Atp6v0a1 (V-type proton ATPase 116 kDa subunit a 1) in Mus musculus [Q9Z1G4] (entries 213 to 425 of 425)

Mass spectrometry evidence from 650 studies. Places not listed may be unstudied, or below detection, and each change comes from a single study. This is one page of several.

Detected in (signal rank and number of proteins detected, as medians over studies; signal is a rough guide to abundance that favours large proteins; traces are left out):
- pancreatic cancer organoids | rank 2600 of 5100 (1 study)
- posterior presomitic mesoderm | rank 3100 of 7400 (1 study)
- granulosa cells | rank 2100 of 3200 (1 study)
- mIMCD-3 cells | rank 2600 of 5100 (2 studies, 2300 to 2900)
- Hoxb8 progenitor cells | rank 2500 of 4800 (1 study)
- small intestine epithelium | rank 2400 of 4200 (2 studies, 2000 to 2800)
- primary myoblasts | rank 2600 of 5000 (2 studies, 2600 to 2700)
- somites | rank 3200 of 7500 (1 study)
- bone marrow inflammatory monocytes | rank 3100 of 6700 (1 study)
- RAW264.7 cells | rank 2700 of 5100 (4 studies, 1900 to 3400)
- activated B cells | rank 3300 of 7800 (2 studies, 3300 to 3400)
- skeletal muscle | rank 2600 of 4600 (5 studies, 2400 to 4000)
- blood myeloid cells | rank 2900 of 6000 (1 study)
- calvaria | rank 2600 of 4600 (1 study)
- quadriceps muscle | rank 2500 of 4200 (2 studies, 2000 to 2900)
- skin fibroblasts | rank 2800 of 5400 (1 study)
- spermatogonia | rank 3300 of 7300 (1 study)
- GT1-7 cells | rank 2300 of 3700 (1 study)
- lung adenocarcinoma cells | rank 2900 of 5500 (1 study)
- LLC cells | rank 2900 of 5500 (1 study)
- soleus muscle | rank 2800 of 5000 (3 studies, 2200 to 3000)
- spleen B cells | rank 3000 of 5900 (2 studies, 2800 to 3200)
- forepaw | rank 2300 of 3500 (1 study)
- hematopoietic progenitor cells | rank 3200 of 6600 (1 study)
- lineage-negative bone marrow cells | rank 2500 of 4000 (1 study)
- Th2 cells | rank 3400 of 7200 (2 studies, 2100 to 4600)
- Pfa1 cells | rank 2600 of 4100 (1 study)
- bEnd.3 cells | rank 3000 of 5300 (2 studies, 2700 to 3300)
- muscle | rank 2400 of 3500 (1 study)
- head | rank 3100 of 5800 (1 study)
- AML cells | rank 3100 of 5600 (1 study)
- intestinal organoids | rank 3000 of 5300 (2 studies, 2500 to 3500)
- embryonic stem cells | rank 3100 of 5700 (16 studies, middle half 2400 to 3500)
- colon (Mus musculus with Citrobacter rodentium) | rank 2900 of 4700 (1 study)
- pancreatic epithelial cells | rank 3100 of 5400 (1 study)
- LM3 cells | rank 3200 of 5800 (1 study)
- jejunum | rank 3200 of 5400 (3 studies, 2300 to 3300)
- forearm bone | rank 3500 of 6400 (1 study)
- BMA3.1A7 cells | rank 3300 of 5500 (1 study)
- femur | rank 3500 of 6200 (1 study)
- pelvis | rank 3500 of 6100 (1 study)
- CD4+ T cells | rank 3900 of 7100 (2 studies, 3900 to 4000)
- round spermatids | rank 3700 of 6100 (2 studies, 3500 to 3900)
- MutuDC cells | rank 3800 of 6400 (1 study)
- blood progenitor cells | rank 4700 of 8300 (1 study)
- pluripotent stem cells | rank 4700 of 7000 (1 study)
- muscle stem cells | rank 4700 of 6900 (1 study)

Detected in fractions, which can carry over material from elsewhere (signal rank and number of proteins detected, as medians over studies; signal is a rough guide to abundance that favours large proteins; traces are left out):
- striatum, extracellular vesicles | rank 4 of 790 (1 study)
- brain, extracellular vesicles | rank 12 of 1700 (4 studies, 5 to 42)
- hippocampus, P2 membrane fraction | rank 42 of 2900 (1 study)
- forebrain, integral membranes | rank 36 of 1900 (1 study)
- striatum synaptosomes, synaptosomes | rank 49 of 2500 (1 study)
- brain, synaptoneurosomes | rank 67 of 4300 (1 study)
- bone marrow-derived macrophages, phagosomes | rank 48 of 2100 (1 study)
- brain, synaptic vesicles | rank 60 of 3100 (1 study)
- hippocampus, autophagic vesicles | rank 46 of 1800 (1 study)
- retina, membranes | rank 59 of 2600 (2 studies, 58 to 60)
- COPI vesicles | rank 30 of 560 (1 study)
- brain, synaptosomes | rank 54 of 1800 (1 study)
- cerebral cortex, synaptic membranes | rank 44 of 1100 (1 study)
- hippocampus, synaptic membranes | rank 71 of 2900 (1 study)
- spinal cord, insoluble fraction | rank 82 of 3800 (1 study)
- cerebral cortex, synaptosomes | rank 120 of 6400 (2 studies, 96 to 140)
- brain, membranes | rank 98 of 3900 (3 studies, 94 to 150)
- prefrontal cortex, synaptic membranes | rank 87 of 3100 (1 study)
- cerebral cortex, synaptic fraction | rank 66 of 1700 (1 study)
- synaptosomes | rank 82 of 2300 (2 studies, 76 to 89)
- cortical neurons, membranes | rank 81 of 1900 (1 study)
- hippocampus, synaptosomes | rank 120 of 3900 (6 studies, 62 to 260)
- bone marrow-derived dendritic cells, phagosomes | rank 90 of 2300 (1 study)
- inferior colliculus, synaptosome-enriched P2 fraction | rank 130 of 4700 (1 study)
- striatum, synaptic membranes | rank 100 of 2700 (2 studies, 94 to 110)
- cerebral cortex, synaptoneurosomes | rank 150 of 5500 (2 studies, 91 to 200)
- cerebellum, synaptic membranes | rank 110 of 3000 (1 study)
- cortical neuron neurites, neurites | rank 140 of 4500 (1 study)
- cerebellar neurons, axons | rank 72 of 1100 (1 study)
- hippocampus, FACS-sorted mossy fiber synaptosomes | rank 110 of 2400 (1 study)
- hippocampus, cytosol | rank 210 of 7800 (1 study)
- brain, amyloid plaques | rank 60 of 610 (1 study)
- cerebral cortex, cytosol | rank 230 of 8200 (1 study)
- striatum, synaptosomes | rank 170 of 4300 (2 studies, 140 to 210)
- brain, mitochondria | rank 140 of 2400 (3 studies, 130 to 320)
- striatum, synaptic mitochondria | rank 110 of 1000 (1 study)
- B16-F1 cells, extracellular vesicles | rank 150 of 1500 (1 study)
- kidney, integral membranes | rank 180 of 1700 (1 study)
- striatum, crude synaptosomes | rank 130 of 830 (1 study)
- cortical neuron soma, soma | rank 360 of 5800 (1 study)
- TKE2 cells, extracellular vesicles | rank 160 of 1200 (1 study)
- spleen, integral membranes | rank 230 of 2200 (1 study)
- cortical neurons, axons | rank 170 of 1100 (1 study)
- lung, extracellular vesicles | rank 270 of 2600 (1 study)
- neocortex, polysomes | rank 240 of 2000 (1 study)
- B16-F10 cells, extracellular vesicles | rank 230 of 1500 (1 study)
- brain and spinal cord, myelin | rank 390 of 4400 (1 study)
- brain, myelin | rank 260 of 1600 (1 study)
- B16-F1R2 cells, extracellular vesicles | rank 250 of 1500 (1 study)
- lung, integral membranes | rank 310 of 2200 (1 study)
- mesothelial cells, membranes | rank 520 of 6000 (1 study)
- adipocytes, extracellular vesicles | rank 300 of 1800 (1 study)
- brain, peptide fraction (molecular weight cut-off filtrate) | rank 200 of 680 (1 study)
- macrophages, ribosomes | rank 290 of 1400 (1 study)
- hippocampus, soluble fraction | rank 310 of 1500 (1 study)
- gonadal white adipocytes, culture medium | rank 860 of 6900 (1 study)
- frontal cortex, synaptosomes | rank 580 of 3100 (1 study)
- RAW264.7 cells, phagosomes | rank 550 of 2800 (1 study)
- neocortex, 80S ribosomes | rank 510 of 2200 (1 study)
- urinary bladder, integral membranes | rank 470 of 1800 (1 study)
- C2C12 cells, nucleus | rank 890 of 5800 (1 study)
- E0771 LM2 cells, plasma membrane | rank 680 of 3300 (1 study)
- small intestinal epithelial cells, membranes | rank 1000 of 6400 (1 study)
- intestine, integral membranes | rank 570 of 1900 (1 study)
- dermal microvascular endothelial cells, extracellular vesicles | rank 780 of 3300 (1 study)
- kidney, extracted fraction | rank 670 of 2300 (1 study)
- GT1-7 cells, light organelle pellet | rank 870 of 3500 (1 study)
- hepatic stellate cells, membranes | rank 950 of 3900 (1 study)
- heart, membranes | rank 1100 of 4900 (1 study)
- retina outer nuclear layer, outer nuclear layer | rank 890 of 3200 (1 study)
- bone marrow, membranes | rank 1600 of 8500 (1 study)
- MH-S cells, extracellular vesicles | rank 1300 of 4300 (1 study)
- lung, nuclear extract | rank 1800 of 7400 (1 study)

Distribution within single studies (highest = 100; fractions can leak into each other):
- right atrium 100, left atrium 94, right ventricle 63, left ventricle 25
- podocytes 100, glomerular endothelial cells 33, mesangial cells 28
- telencephalon 100, cerebellum 73, lung 38, heart 37, down to spleen 29
- brain 100, liver 13, kidney 12
- BV-2 cells 100, cultured microglia 85, microglia 24
- brain 100, kidney 18, liver 16
- brain 100, stomach 7, lung 6, large intestine 5, down to small intestine 3
- dorsal spinal cord 100, dorsal root ganglion 14, paw skin 12, sciatic nerve 11
- fractions of 4T1 cells: 2800 g pellet 100, motile vesicles 84, blebbisomes 59, large extracellular vesicles 56, down to small extracellular vesicles 15

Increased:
- aorta arch of adult male Ldlr-/- mice; high-fat diet vs normal chow diet: quantified only in High-fat diet (n=5)
- aorta of Ldlr-deficient mice; high-fat diet vs regular chow diet, 6 months: 2.9× (n=4)
- single pre-implantation mouse embryos; mTOR inhibitor (5 days) vs normal E4.5: 2.3× (n=4)
- brain of C57BL/6J mice; 4 weeks vs 1 week of age: 2.9× (n=9)
- C2C12 mouse myotubes; sorafenib vs DMSO: 2× (n=3)
- primary CD4+ T cells from mice transduced with an empty vector; CD3/CD28 activation for 48 h vs non-stimulated, empty vector: 2× (n=4)
- mouse CD8 T cells activated and expanded in culture for 8 days; Dot1l knockout vs wild type: 1.7× (n=4)
- mouse CD8 T cells activated and expanded in culture for 8 days; SGC-0946 vs DMSO: 2.2× (n=4)
- cerebellum of adult mice; insulin glargine vs vehicle, in Atm knockout: 1.6× (n=3)
- cultured mouse cells with wild-type ZNG1; Beng50 vs untreated, wild-type cells: 2× (n=4)
- 46C mouse embryonic stem cells; 2i + LIF medium vs serum + LIF medium: 1.6× (n=2)
- epididymal visceral white adipose tissue of mice; 8 weeks high-fat diet vs 8 weeks regular chow: 4× (n=5)
- epididymal visceral white adipose tissue of mice; 4 weeks high-fat diet then 4 weeks chow vs 8 weeks regular chow: 5.6× (n=5)
- neutrophils differentiated from mouse Hoxb8 cells for 4 days vs mouse Hoxb8 cell-derived progenitors, before differentiation; day 4 neutrophils vs day 0 progenitors, control cells: 3.6× (n=3)
- inguinal white adipose tissue of adult male C57BL/6J mice; high-fat diet-induced obesity vs chow-fed control: 1.6× (n=5)
- Slc33a1 knockout KPK mouse lung cancer cells; Slc33a1 knockout with empty vector vs Slc33a1 cDNA add-back: 1.3× (n=3)
- leukemia stem cell-enriched GFP+Kit+ bone marrow cells from mice transplanted with LSK cells transduced with an oncogene; AML1-ETO-driven vs MLL-AF9-driven leukemia: 3.8× (n=4)
- mitochondria isolated from liver of adult C3H/HeJ mice; DEN-induced tumor vs nontumor tissue of DEN-treated mice: 1.7× (n=9)
- peptidisc membrane protein library from liver of mice; high-fat diet with ethanol in drinking water vs untreated: 3.6× (n=3)
- cytoplasmic fraction of livers from 3-month-old C57BL/6 mice; hepatocyte-specific Atg7 knockout vs control: 1.5×
- lungs of adult mice with doxycycline-inducible Nedd4-2 deletion in lung epithelial cells and littermate controls; Nedd4-2 conditional knockout vs control, both on vehicle food: 1.5× (n=8)
- quiescent primary lung fibroblasts from mice, grown to confluence in culture; 32 °C vs 37 °C, both in 350 mOsm/l medium: 1.4× (n=2)
- cultured primary mouse mast cells; IgE and IL-4 vs untreated: 1.8× (n=4)
- cultured primary mouse mast cells; IgE, IL-4 and IL-33 vs untreated: 1.5× (n=4)
- CD11b-positive microglia isolated from cerebrum of mice; APP NL-G-F knock-in vs wild type, 12 months old: 1.8× (n=3)
- MutuDC dendritic cell line from mouse; CpG vs mock: 2.1× (n=3)
- neocortex lysate of CD-1 mice; E15.5 vs E14: 2.1× (n=3)
- neocortex lysate of CD-1 mice; P0 vs E17: 1.6× (n=3)
- mouse NIH-3T3 fibroblasts; valinomycin with oleic acid vs valinomycin alone: quantified only in Valinomycin + oleic acid (n=3)
- primary hepatocytes isolated from liver of adult male C57BL/6NTac mice and 2D-cultured vs liver of adult male C57BL/6NTac mice; 24 h 2D culture of primary hepatocytes vs whole liver: 3.8× (n=8)
- primary myoblasts isolated from mouse gastrocnemius muscle and expanded in culture; ERK inhibitor (24 h) vs DMSO: 2.4× (n=3)
- phagosomes isolated from RAW264.7 mouse macrophages; IFN-γ activation vs resting: 2.3× (n=3)
- sciatic nerve of 12-week-old male mice; spared nerve injury vs sham surgery, 7 days after: 1.5× (n=6)
- testis of 11-month-old male mice; human aromatase overexpression (AROM+) vs wild type: 2.2× (n=3)
- visceral white adipose tissue of adult male C57BL/6 mice; high-fat diet vs control diet: 1.8× (n=6)

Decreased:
- blastocysts from C57BL/6J female x PWK/PhJ male mice, cultured in vitro from 8-cell embryos vs full-grown oocytes of C57BL/6J female mice; blastocyst vs full-grown oocyte: 2.4× (n=2)
- single pre-implantation mouse embryos; FOXO inhibitor vs none, both under mTOR inhibitor for 5 days: 1.9× (n=4)
- single pre-implantation mouse embryos; FOXO inhibitor vs none, both with L-carnitine under mTOR inhibitor for 5 days: 3× (n=5)
- FACS-sorted blood progenitor cells from mice; GATA-2 -77 enhancer mutant vs wild type: 1.6× (n=3)
- brown adipose tissue of mice; Emc3 knockout vs floxed control: 1.7× (n=3)
- mouse embryonic fibroblasts and early iPSC colonies during reprogramming with Yamanaka factors; day 3 vs day 0 of reprogramming, wild-type: 2× (n=3)
- mouse embryonic fibroblasts and early iPSC colonies during reprogramming with Yamanaka factors; day 3 vs day 0 of reprogramming, CYLD-deficient: 1.7× (n=3)
- mouse E14Tg2a embryonic stem cells; serum/LIF steady state vs 2iL ground state: 1.5× (n=3)
- mouse E14Tg2a embryonic stem cells; epiblast-like stem cells (72 h) vs 2iL ground state: 1.5× (n=3)
- immortalized mouse macrophages (wild type); LPS (24 h) vs untreated: 1.7× (n=3)
- immortalized mouse macrophages with CRISPR MARCKS knockout; LPS (6 h) vs untreated, in MARCKS knockout cells: 1.6× (n=3)
- immortalized mouse macrophages with CRISPR MARCKS knockout; LPS (24 h) vs untreated, in MARCKS knockout cells: 1.9× (n=3)
- allograft tumors of mouse melanoma cells grown in C57BL/6 mice; Ndufs4 knockout vs non-targeting control: 1.5× (n=4)
- superior mesenteric artery of 14-week-old mice; smooth muscle-specific LRP1 knockout vs wild type: 1.9× (n=4)

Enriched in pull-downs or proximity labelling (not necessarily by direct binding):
- streptavidin pull-downs of biotinylated proteins from isolated cortical blood vessels of adult mice with astrocyte-specific AAV expression; astrocyte TurboID endfoot pull-down vs tdTomato control pull-down, both PBS-injected: 2.9× (n=3)
- streptavidin pull-downs of biotinylated proteins from isolated cortical blood vessels of adult mice with astrocyte-specific AAV expression; astrocyte TurboID endfoot pull-down vs tdTomato control pull-down, both LPS-injected: 4.9× (n=3)
- streptavidin pull-downs of V5-FZD4-BioID from mouse bEnd.3 brain endothelial cells vs streptavidin pull-downs of GFP-BioID from mouse bEnd.3 brain endothelial cells; FZD4-BioID pull-down vs GFP-BioID pull-down: 5.9× (n=2)
- streptavidin pull-downs of biotinylated proteins from mouse cortical neurons; PSD95 turboID vs cytosolic turboID: quantified only in PSD95 turboID (n=2)
- anti-HA pull-downs from SV40-immortalized mouse embryonic fibroblasts; HA-ATP6V1B2 pull-down vs empty vector control: 12× (n=4)
- anti-HA pull-downs from homozygous VPS35 D620N knock-in mouse embryonic fibroblasts; LysoTag lysosome IP vs mock IP: 6× (n=6)
- phagosome lumen proximity-labeling pull-downs from immortalized mouse bone marrow-derived macrophages; HRP-coated E. coli phagosome labeling vs unlabeled E. coli control: 3.1× (n=3)
- acyl-biotin exchange pull-downs from immortalized mouse bone marrow-derived macrophages; hydroxylamine-treated vs no-hydroxylamine control, LPS-stimulated cells: 2.7× (n=3)
- anti-HA lysosome immunoprecipitates from mouse Neuro-2a neuroblastoma cells; TMEM192-3xHA anti-HA LysoIP vs untagged background, cells without human APOE: 9.4× (n=3)
- anti-HA lysosome immunoprecipitates from mouse Neuro-2a neuroblastoma cells; TMEM192-3xHA anti-HA LysoIP vs untagged background, cells expressing human APOE3: 17× (n=3)
- anti-HA lysosome immunoprecipitates from mouse Neuro-2a neuroblastoma cells; TMEM192-3xHA anti-HA LysoIP vs untagged background, cells expressing human APOE4: 8.1× (n=3)

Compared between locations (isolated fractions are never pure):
- extracellular vesicles from mouse 4T1 breast cancer cells; MoVes vs small EVs: 6.1× higher (n=3)
- Mus musculus brain; MDVs vs parental mitochondria, PINK1 wild-type: 25× lower (n=3)
- Mus musculus brain; MDVs vs parental mitochondria, PINK1 knockout: 23× lower (n=3)
- Mus musculus; brain capillary fraction vs whole brain lysate: 3.1× lower (n=4)
- Mus musculus; isolated brain endothelial cells vs full brain tissue: 6.5× lower (n=4)
- Mus musculus; GFP-positive interneurons vs GFP-negative cells, both from sham mice: 2.5× lower (n=6)
- Mus musculus; dentate gyrus granule cells vs CA pyramidal cells: 1.5× lower (n=2)
- Mus musculus; dorsal spinal cord vs dorsal root ganglia: 7.3× higher (n=6)
- FACS-sorted cells from mouse embryonic stem cell-derived gastruloids; RFP-positive vs reporter-negative cells: 2× higher (n=3)
- Mus musculus; kidney vs brain: 8.3× lower (n=2)
- Mus musculus; kidney vs brain: 5.7× lower (n=2)
- Mus musculus nuclear extract; kidney vs liver, ZT10: 2.9× higher (n=3)
- heart tissue of mice; left atrium vs left ventricle: 3.8× higher (n=3)
- Mus musculus; liver vs brain: 7.8× lower (n=2)
- Mus musculus; liver vs brain: 6.1× lower (n=2)
- Mus musculus membranes; lung vs liver: 6.9× higher (n=3)
- Mus musculus nuclear extract; lung vs liver, ZT7: 3.4× higher (n=3)
- Mus musculus; sorted mast cells vs total peritoneal exudate cells: 2.1× higher (n=6)
- Mus musculus; podocytes vs endothelial cells: 3× higher (n=5)
- Mus musculus; outer nuclear layer vs photoreceptor segments, in control mice: 2.6× higher (n=6)
- heart tissue of mice; right atrium vs right ventricle: 1.6× higher (n=3)
- Mus musculus; telencephalon vs cerebellum: 1.3× higher (n=4)

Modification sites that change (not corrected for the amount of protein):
- T370 and/or Y371 and/or T374 phosphorylation (Q9Z1G4): mouse Ba/F3 pro-B cells expressing JAK2; JAK2 V617F vs wild-type JAK2, both untreated: 2.2× higher (n=4)
- T370 and/or Y371 and/or T374 phosphorylation (Q9Z1G4): mouse Ba/F3 pro-B cells expressing JAK2; EPO vs untreated, wild-type JAK2: 1.8× higher (n=4)